**Mus musculus Usp6nl – USP6 N-terminal-like protein**

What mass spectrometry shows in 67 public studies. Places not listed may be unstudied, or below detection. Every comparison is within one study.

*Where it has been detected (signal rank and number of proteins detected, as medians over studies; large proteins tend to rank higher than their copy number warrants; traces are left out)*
- IMG microglial cells [#2000 of 8100 (1 study)]
- adipose tissue [#1900 of 6500 (1 study)]
- glomeruli [#2400 of 9700 (1 study)]
- nucleus pulposus [#1600 of 4300 (1 study)]
- lung [#2500 of 6600 (8 studies, middle half 2200 to 3300)]
- glomerulus [#2600 of 6300 (3 studies, 2300 to 2800)]
- skeletal muscle [#2000 of 3700 (1 study)]
- mesangial cells [#2200 of 3500 (1 study)]
- kidney glomerulus [#4100 of 8800 (1 study)]
- podocytes [#3800 of 7400 (1 study)]
- sciatic nerve [#4000 of 7000 (3 studies, 2600 to 4500)]
- colon epithelial cells [#4200 of 7300 (2 studies, 4100 to 4400)]
- mIMCD3 cells [#3700 of 5500 (1 study)]
- cerebellum [#4100 of 6400 (2 studies, 3500 to 4800)]
- spleen [#4200 of 6600 (1 study)]
- retina [#4000 of 5900 (2 studies, 3100 to 4900)]
- kidney [#4100 of 6300 (4 studies, 3800 to 4400)]
- liver [#4600 of 7500 (8 studies, middle half 4100 to 4800)]
- thoracic aorta [#4800 of 7900 (1 study)]
- large intestine [#4600 of 7300 (1 study)]
- stomach [#4600 of 7100 (1 study)]
- fibroblasts [#4900 of 7900 (1 study)]
- forebrain [#4800 of 7600 (1 study)]
- pancreatic cancer cells [#4700 of 7100 (1 study)]
- dorsal root ganglion [#5200 of 8800 (2 studies, 4300 to 6100)]
- brain endothelial cells [#4400 of 6400 (2 studies, 3800 to 5000)]
- hepatocytes [#4700 of 7100 (2 studies, 4600 to 4900)]
- brain [#5500 of 9100 (2 studies, 5400 to 5500)]
- CD8+ T cells [#5000 of 7700 (1 study)]
- hepatoma cells [#5600 of 8600 (1 study)]
- colon [#5900 of 8800 (1 study)]

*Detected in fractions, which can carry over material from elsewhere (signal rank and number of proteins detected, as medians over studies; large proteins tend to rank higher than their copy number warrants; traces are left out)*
- brain microvessels, microvascular fragments [#2500 of 9100 (1 study)]

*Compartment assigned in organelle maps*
- plasma membrane (UniProt gives Golgi and cytoplasmic vesicle) [E14TG2a cells]

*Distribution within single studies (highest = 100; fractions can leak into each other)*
- lung 100, liver 70, kidney 56, spleen 50, down to subcutaneous white adipose tissue 33
- fractions of 4T1 cells: small extracellular vesicles 100, motile vesicles 43, blebbisomes 32, large extracellular vesicles 27, down to 2800 g pellet 10

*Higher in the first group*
- pirfenidone vs vehicle in Nedd4-2 conditional knockout mice — lungs of adult mice with doxycycline-inducible Nedd4-2 deletion in lung epithelial cells and littermate controls — 1.5x (n=8)

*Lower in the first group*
- activated vs naive — primary B cells from mouse lymph nodes — 1.9x (n=3)
- LPS and IL-4 (24 h) vs naive — CD19+ B cells sorted from lymph nodes of adult C57BL/6 mice — 2x (n=3)
- TLR9 ligand added vs none, in wild-type B cells stimulated with anti-IgM and anti-CD40 — splenic CD23+ B cells from mice, purified and stimulated in vitro — 1.6x (n=4)
- TLR9 ligand added vs none, in Rock1 knockout B cells stimulated with anti-IgM and anti-CD40 — splenic CD23+ B cells from mice, purified and stimulated in vitro — 1.4x (n=4)
- anti-CD40 (40 h) vs naive — B cells purified from lymph nodes of adult C57BL/6 mice — 2.8x (n=3)
- anti-IgM + anti-CD40 (40 h) vs naive — B cells purified from lymph nodes of adult C57BL/6 mice — quantified only in naive (n=3)
- NMDA-induced chemical LTD vs untreated — primary cortical neurons cultured from E16.5 C57BL/6 mouse embryos — 1.9x (n=4)
- interleukin-4 (24 h) vs untreated, in Kdm5b knockout cells — immortalized adult-derived mouse microglial (IMG) cells — 1.9x (n=3)
- bleomycin-induced fibrosis at day 28 vs healthy day 0 — lung tissue of mice — 1.5x (n=4)
- Ndufs4 knockout vs non-targeting control — allograft tumors of mouse melanoma cells grown in C57BL/6 mice — 1.4x (n=4)
- 14-week-old vs 4-week-old females — paw skin (dermis and epidermis) of C57BL/6J mice — 1.6x (n=4)

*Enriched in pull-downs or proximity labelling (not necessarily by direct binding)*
- PSD95-TurboID in stratum radiatum vs control TurboID — biotinylated proteins captured from hippocampal CA1 of mice — quantified only in Stratum radiatum (n=4)
- cilia-targeted BioID2 vs BioID2 alone, both wild type — streptavidin pull-downs from biotin-labelled mouse IMCD3 cells — quantified only in cilia-BioID2 WT (n=6, technical repeats)
- BirA*-ILK proximity labelling vs BirA* control — streptavidin pull-downs of biotinylated proteins from mouse im-PSC-C2 pancreatic fibroblasts — quantified only in ILK bait (n=3)
- BirA*-PINCH proximity labelling vs BirA* control — streptavidin pull-downs of biotinylated proteins from mouse im-PSC-C2 pancreatic fibroblasts — quantified only in PINCH bait (n=3)
- BirA*-α-parvin proximity labelling vs BirA* control — streptavidin pull-downs of biotinylated proteins from mouse im-PSC-C2 pancreatic fibroblasts — quantified only in α-Parvin bait (n=3)

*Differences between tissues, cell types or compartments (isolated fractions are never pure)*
- MoVes vs small EVs — extracellular vesicles from mouse 4T1 breast cancer cells — 2.1x lower (n=3)
- dorsal spinal cord vs dorsal root ganglia — Mus musculus — 5.2x lower (n=6)
- kidney vs brain — Mus musculus — 1.3x higher (n=2)
- lung vs liver, ZT10 — Mus musculus nuclear extract — 2.9x higher (n=3)
- mesangial cells vs endothelial cells — Mus musculus — 2.7x higher (n=5)

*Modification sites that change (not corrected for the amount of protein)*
- S389 phosphorylation (Q80XC3): JAK2 V617F vs wild-type JAK2, both untreated — mouse Ba/F3 pro-B cells expressing JAK2 — 1.9x lower (n=4)
- S389+S394 phosphorylation (Q80XC3): TrkC D240A;D242A knock-in vs wild type — cortex of 4-6 week-old mice — 1.4x higher (n=4)
- S394 phosphorylation (Q80XC3): enalapril and metoprolol vs saline, in sham-operated mice — left ventricle tissue of adult mice — 2.3x higher (n=6)
- S413 phosphorylation (Q80XC3): JAK2 V617F vs wild-type JAK2, both untreated — mouse Ba/F3 pro-B cells expressing JAK2 — 8.6x lower (n=4)
- S413 phosphorylation (Q80XC3): EPO vs untreated, wild-type JAK2 — mouse Ba/F3 pro-B cells expressing JAK2 — 5.1x lower (n=4)
- S413 phosphorylation (Q80XC3): Fgfr2 lacking exon 18 vs full-length Fgfr2 — mouse NMuMG mammary epithelial cells stably expressing the indicated construct — 1.5x lower (n=4)
- S544 phosphorylation (Q80XC3): chronic insulin vs untreated, both insulin-stimulated — mouse 3T3-L1 adipocytes differentiated in culture — 3.3x lower (n=4)
- S544 phosphorylation (Q80XC3): long-acting glucagon analogue vs vehicle, chow diet — liver of mice — 4.4x higher (n=4)
- S544 phosphorylation (Q80XC3): 32 °C vs 37 °C, both in 350 mOsm/l medium — quiescent primary lung fibroblasts from mice, grown to confluence in culture — 2.2x higher (n=2)
- S544 phosphorylation (Q80XC3): Fgfr2 lacking exon 18 overexpression vs GFP — mouse NMuMG mammary epithelial cells stably expressing the indicated construct — 1.5x lower (n=4)
- S544 phosphorylation (Q80XC3): Fgfr2 lacking exon 18 vs full-length Fgfr2 — mouse NMuMG mammary epithelial cells stably expressing the indicated construct — 1.5x lower (n=4)
- S557 phosphorylation (Q80XC3): chronic insulin vs untreated, both insulin-stimulated — mouse 3T3-L1 adipocytes differentiated in culture — 1.5x lower (n=4)
- S582 and/or S584 phosphorylation (Q80XC3): TNF vs untreated, both insulin-stimulated — mouse 3T3-L1 adipocytes differentiated in culture — 2.4x lower (n=4)
- S582 and/or S584 phosphorylation (Q80XC3): MEK inhibitor vs DMSO — mouse Ba/F3 pro-B cells expressing JAK2 V617F — 2.1x lower (n=4)
- S584 phosphorylation (Q80XC3): long-acting glucagon analogue vs vehicle, chow diet — liver of mice — 2.2x higher (n=4)
- S584 phosphorylation (Q80XC3): long-acting glucagon analogue vs vehicle, wild type on high-fat diet — liver of mice — 2.5x higher (n=4)
- S648 phosphorylation (Q80XC3): Fgfr2 lacking exon 18 fused to Bicc1 vs full-length Fgfr2 fused to Bicc1 — mouse NMuMG mammary epithelial cells stably expressing the indicated construct — 1.5x higher (n=3)
- S704 phosphorylation (Q80XC3): pilocarpine-induced status epilepticus vs mock treatment, both 4 h after, diazepam given to both — hippocampus of adult male C57BL/6N mice — 1.4x higher (n=4)
- S704 phosphorylation (Q80XC3): pilocarpine-induced status epilepticus vs mock treatment, both 24 h after, diazepam given to both — hippocampus of adult male C57BL/6N mice — 1.6x higher (n=4)
- Y549 phosphorylation (Q80XC3): chronic insulin vs untreated, both insulin-stimulated — mouse 3T3-L1 adipocytes differentiated in culture — 2.1x lower (n=4)
- Y58 phosphotyrosine (Q80XC3): Fgfr2 lacking exon 18 vs full-length Fgfr2 — mouse NMuMG mammary epithelial cells stably expressing the indicated construct — 2.5x higher (n=3)
- Y674 phosphotyrosine (Q80XC3): Fgfr2 lacking exon 18 vs full-length Fgfr2 — mouse NMuMG mammary epithelial cells stably expressing the indicated construct — 1.5x lower (n=3)